== Proteins labelled near TOMM20 in human HEK293T cells, compared with a control IgG (rows 1–269 of 809) ==

Antibody-guided proximity labeling uses an antibody against a chosen protein to bring a labeling enzyme into place, so that proteins close to that target are tagged, pulled down and identified by mass spectrometry. The target here was TOMM20, a receptor of the protein import machinery in the mitochondrial outer membrane. A non-specific IgG antibody run the same way shows background binding.

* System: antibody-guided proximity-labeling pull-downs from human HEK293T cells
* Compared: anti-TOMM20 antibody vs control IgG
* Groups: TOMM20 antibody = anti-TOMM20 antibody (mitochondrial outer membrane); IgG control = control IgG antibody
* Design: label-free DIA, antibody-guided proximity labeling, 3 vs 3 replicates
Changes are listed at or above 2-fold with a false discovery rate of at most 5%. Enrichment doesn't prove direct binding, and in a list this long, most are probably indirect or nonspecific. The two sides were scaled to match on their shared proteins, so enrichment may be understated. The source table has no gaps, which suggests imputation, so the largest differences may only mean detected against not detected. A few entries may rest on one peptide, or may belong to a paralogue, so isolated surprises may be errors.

Of 3154 proteins compared, 809 were enriched.

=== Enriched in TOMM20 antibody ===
* MECR; 77×
* LARP4; 36×
* TOMM70; 35×
* NDUFS8; 33×
* NDUFB10; 32×
* PNPLA6; 30×
* CALU; 30×
* NDUFB8; 28×
* NDUFAF7; 27×
* MRPS7; 26×
* ECSIT; 24×
* DIABLO; 22×
* FKBP10; 22×
* PPP1R12A; 22×
* MRPL38; 22×
* HCCS; 20×
* CHCHD2; 20×
* CRTAP; 19×
* CLCC1; 19×
* RMDN3; 19×
* HIBADH; 18×
* STAU1; 17×
* MRPL10; 16×
* CLINT1; 16×
* APOO; 15×
* CLNS1A; 15×
* BCKDHA; 15×
* TIMM13; 15×
* GCDH; 15×
* HLA-B; 15×
* PRRC2A; 14×
* FAM162A; 14×
* MRPS33; 14×
* GK; 13×
* EIF2AK2; 13×
* NDUFA8; 13×
* UCHL1; 13×
* NDUFV2; 13×
* NDUFA12; 13×
* GADD45GIP1; 13×
* HGS; 13×
* UBL5; 13×
* ZC3H15; 13×
* NENF; 12×
* OCIAD1; 12×
* CHCHD3; 12×
* ALDH5A1; 12×
* CCDC51; 12×
* COX6B1; 12×
* PDK3; 12×
* HK2; 12×
* FKBP9; 12×
* NDUFB9; 12×
* MRPL50; 11×
* POGLUT3; 11×
* VAPB; 11×
* KTN1; 11×
* COA6; 11×
* NDUFB4; 11×
* CMC1; 11×
* MRPL48; 11×
* MRPS31; 10×
* COX6C; 10×
* TTC19; 10×
* MRM3; 10×
* STX12; 10×
* AK4; 10×
* NUFIP2; 10×
* HLA-C; 10×
* PDF; 9.9×
* ATAD1; 9.9×
* YTHDF1; 9.9×
* COX5B; 9.8×
* ZPR1; 9.8×
* MIPEP; 9.8×
* NDUFB3; 9.7×
* YME1L1; 9.7×
* COA7; 9.7×
* ACSF2; 9.7×
* CTNND1; 9.6×
* MRPL49; 9.6×
* GET3; 9.5×
* EHD4; 9.5×
* MAVS; 9.5×
* MRPL42; 9.5×
* TACO1; 9.4×
* TRAPPC11; 9.4×
* NDUFS1; 9.4×
* SRP54; 9.3×
* GPT2; 9.2×
* TUT7; 9.1×
* MRPL1; 9.1×
* MRPL54; 9×
* VAT1; 9×
* ATP5PD; 9×
* PDHX; 8.9×
* SEC23IP; 8.8×
* SPART; 8.8×
* TUBA1C; 8.7×
* RBMS1; 8.7×
* XPNPEP1; 8.6×
* DPP9; 8.5×
* MRPL13; 8.4×
* MRPS35; 8.4×
* MTIF2; 8.2×
* NFU1; 8.2×
* SUCLG2; 8.2×
* MRPS23; 8×
* ZW10; 8×
* UBAP2; 8×
* RHOT2; 8×
* ALDH4A1; 7.9×
* STAM; 7.9×
* OPA1; 7.9×
* BAG3; 7.8×
* CDKAL1; 7.8×
* RCN2; 7.7×
* PLOD2; 7.7×
* SCP2; 7.6×
* TXLNA; 7.6×
* TST; 7.6×
* MARS2; 7.5×
* ACADS; 7.5×
* NDFIP2; 7.5×
* TYMS; 7.4×
* TMLHE; 7.4×
* SH3GLB2; 7.4×
* TXNDC12; 7.4×
* MRPL23; 7.4×
* NAPA; 7.3×
* ANGEL2; 7.3×
* CAPRIN1; 7.2×
* SLC25A46; 7.2×
* GSTK1; 7.1×
* LYRM7; 7.1×
* MRPL17; 7.1×
* LIMS1; 7.1×
* EEF1E1; 7×
* HDHD5; 7×
* AASS; 7×
* SARS2; 7×
* SDHB; 7×
* MCAT; 6.9×
* ECI2; 6.9×
* LEMD2; 6.9×
* LACTB2; 6.8×
* UBAP2L; 6.8×
* TFG; 6.8×
* NDUFS2; 6.8×
* ATG3; 6.8×
* USO1; 6.7×
* GLRX5; 6.7×
* DOHH; 6.7×
* AIMP1; 6.7×
* PDCD5; 6.7×
* MTX2; 6.6×
* PDCD10; 6.6×
* PRRC2B; 6.6×
* NDUFAF2; 6.6×
* GGA2; 6.6×
* NLN; 6.5×
* NAPG; 6.5×
* TTC4; 6.5×
* ETFDH; 6.5×
* RCC1L; 6.4×
* ACAT1; 6.4×
* WASF2; 6.4×
* SNAP29; 6.4×
* RHOA; 6.4×
* EXD2; 6.4×
* SCO2; 6.4×
* MAP2K1; 6.3×
* NDUFA7; 6.3×
* RCN1; 6.3×
* MPST; 6.3×
* CNN2; 6.3×
* AIP; 6.2×
* BIRC6; 6.2×
* IMMT; 6.2×
* CERS5; 6.2×
* GPHN; 6.1×
* MACROD1; 6×
* MFF; 6×
* ATG9A; 6×
* PMM2; 6×
* YIPF5; 6×
* PITRM1; 6×
* EARS2; 6×
* RNF214; 6×
* MIA3; 6×
* GCAT; 5.9×
* MRPL28; 5.9×
* MRPS6; 5.9×
* BET1; 5.9×
* HSCB; 5.9×
* GPN1; 5.9×
* SEC24A; 5.9×
* GIGYF2; 5.8×
* ITPK1; 5.8×
* PAWR; 5.8×
* MRPS16; 5.8×
* LARP4B; 5.8×
* RHOT1; 5.7×
* GNL1; 5.7×
* PPA2; 5.7×
* GRPEL2; 5.7×
* ATXN2; 5.7×
* MTX1; 5.6×
* SMAP2; 5.6×
* TXLNG; 5.6×
* MRPL46; 5.6×
* COQ8A; 5.6×
* PDCD2; 5.5×
* WNK1; 5.5×
* DBNL; 5.5×
* TIMM10; 5.5×
* FKBP8; 5.5×
* USP19; 5.4×
* LETM1; 5.4×
* AHCYL2; 5.4×
* PTCD1; 5.4×
* FH; 5.4×
* AKR1A1; 5.4×
* NDUFAF4; 5.4×
* FAM136A; 5.3×
* LRPAP1; 5.3×
* MRPL15; 5.3×
* ARFIP2; 5.3×
* ATP5ME; 5.2×
* KRTCAP2; 5.2×
* DMAC2L; 5.2×
* CARS2; 5.2×
* MMUT; 5.2×
* DES; 5.2×
* MRPS18B; 5.2×
* LRRC47; 5.2×
* TMEM214; 5.2×
* ZRANB2; 5.2×
* NEFL; 5.1×
* ARMC1; 5.1×
* ZNRD2; 5.1×
* TACC1; 5.1×
* PTGES2; 5.1×
* NOA1; 5×
* TIMM50; 5×
* NDUFS5; 5×
* PPP1R13L; 5×
* ALDH1L2; 5×
* NT5C3A; 5×
* CLTB; 5×
* FASTKD3; 4.9×
* PAK2; 4.9×
* HINT2; 4.9×
* FMC1; 4.9×
* UBE2C; 4.9×
* GPX4; 4.9×
* MRPS26; 4.9×
* AKR7A2; 4.9×
* CNN3; 4.9×
* ABHD10; 4.8×
* PTRH2; 4.8×
* ACSS1; 4.8×
* UBXN4; 4.8×
* MRPL9; 4.8×
* EMC7; 4.8×
* MYG1; 4.8×
* GLOD4; 4.8×
* AK2; 4.8×
* NSUN4; 4.8×

Outer-membrane proteins such as TOMM70 and RHOT1 are enriched, but so are many inner-membrane and matrix proteins (NDUFS8, NDUFB10, mitoribosomal subunits, MECR), so the labeling is not confined to the outer membrane. Several endoplasmic reticulum proteins, including CALU, PNPLA6, FKBP10, CRTAP, CLCC1 and POR, are also enriched; this may reflect contacts between the two organelles or labeling reaching beyond the bait. These are enrichments over background, not amounts in the cell.